PRP39 (Pre-mRNA-processing factor 39), Saccharomyces cerevisiae [P39682]

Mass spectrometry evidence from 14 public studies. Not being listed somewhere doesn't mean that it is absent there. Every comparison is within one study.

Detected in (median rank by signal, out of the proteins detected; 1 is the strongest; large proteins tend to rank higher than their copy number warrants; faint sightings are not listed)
  cultured cells: #2600 of 3700 (9 studies, middle half 2100 to 2600)

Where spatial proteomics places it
  nucleus: yeast cells

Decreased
  tunicamycin (4 h) vs untreated, in wild-type Saccharomyces cerevisiae cells grown in SCD medium: 1.6x (n=4)
  Zeocin vs untreated, in wild-type cells, in chromatin fraction of alpha-factor G1-arrested Saccharomyces cerevisiae cells: 1.3x (n=3)

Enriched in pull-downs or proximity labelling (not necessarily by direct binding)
  HA-PUB1 WT pull-down vs background control pull-down, in anti-HA pull-downs from Saccharomyces cerevisiae cell lysates: 3.6x (n=5)
  FLAG-tagged Jlp2 pull-down vs HA-tagged Jlp2 control, in anti-FLAG pull-downs from Saccharomyces cerevisiae cells: 6.9x (n=4)